srpa-68, Signal recognition particle subunit SRP68, Caenorhabditis elegans [Q20822]

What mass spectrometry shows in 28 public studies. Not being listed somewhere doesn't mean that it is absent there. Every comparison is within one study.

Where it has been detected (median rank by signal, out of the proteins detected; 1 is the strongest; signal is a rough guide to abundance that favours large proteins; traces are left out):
  young adult | rank 640 of 4900 (3 studies, 160 to 810)
  whole animal | rank 710 of 4700 (4 studies, 620 to 1200)
  larva | rank 770 of 3300 (1 study)
  gonad | rank 720 of 2500 (1 study)
  whole body | rank 1100 of 5100 (7 studies, 780 to 1700)
  whole organism | rank 1000 of 4100 (6 studies, 640 to 1200)
  L4 larva | rank 1000 of 3800 (2 studies, 950 to 1100)
  intestine | rank 770 of 2100 (1 study)
  embryo | rank 730 of 1900 (1 study)
  dauer larva | rank 1000 of 3100 (1 study)
  gravid adult | rank 1300 of 3400 (1 study)
  adult worm | rank 1100 of 2100 (1 study)

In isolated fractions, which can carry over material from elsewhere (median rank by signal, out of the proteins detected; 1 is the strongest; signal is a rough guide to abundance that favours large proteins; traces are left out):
  whole animal, insoluble fraction | rank 500 of 3900 (1 study)
  whole-animal lysate, insoluble fraction | rank 460 of 2700 (1 study)
  L4 larva, mitochondria | rank 690 of 5900 (1 study)
  whole animal, polysomes | rank 730 of 2900 (1 study)
  whole-animal lysate, soluble fraction | rank 1100 of 4000 (1 study)

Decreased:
  single whole adult Caenorhabditis elegans worms | adult day 10 vs adult day 1 | 1.9-fold (n=10)
  single whole adult Caenorhabditis elegans worms | adult day 5 vs adult day 1 | 1.7-fold (n=11)
  soluble fraction of lysate from non-synchronized hsp-17 deletion Caenorhabditis elegans heated at 37 °C | added Hsp17 vs no added chaperone | 1.6-fold (n=4)
  insoluble fraction of lysate from non-synchronized hsp-17 deletion Caenorhabditis elegans heated at 37 °C | added Sip1 vs no added chaperone | 1.8-fold (n=4)
  whole adult C. elegans worms | day 5 vs day 1 of adulthood, wild type | 1.5-fold (n=4)

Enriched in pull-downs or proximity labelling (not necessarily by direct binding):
  GFP-Trap pull-downs from Caenorhabditis elegans | GCN-1 pull-down vs N2 control | 3-fold (n=3)

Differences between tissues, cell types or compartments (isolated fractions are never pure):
  Caenorhabditis elegans | gonad vs intestine | 2.6-fold higher (n=3)